**LOC100848555 – GAGE domain-containing protein in Bos taurus**

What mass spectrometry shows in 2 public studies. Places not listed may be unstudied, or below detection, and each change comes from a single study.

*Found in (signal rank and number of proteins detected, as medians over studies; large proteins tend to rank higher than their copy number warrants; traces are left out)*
  blastocyst: #930 of 2300 (1 study)
  8-12 cell embryo: #790 of 1600 (1 study)
  4-6 cell embryo: #950 of 1600 (1 study)